## CELE_M7.8 (aralkylamine N-acetyltransferase), Caenorhabditis elegans

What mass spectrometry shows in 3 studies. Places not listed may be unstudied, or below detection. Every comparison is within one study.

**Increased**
day 5 vs day 1 of adulthood, wild type [whole adult C. elegans worms]: 1.9× (n=4)
tif-1A RNAi vs control RNAi at adult day 12 [whole adult Caenorhabditis elegans worms fed E. coli HT115]: 1.6× (n=5)

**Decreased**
added Sip1 vs no added chaperone [soluble fraction of lysate from non-synchronized hsp-17 deletion Caenorhabditis elegans heated at 37 °C]: 1.8× (n=4)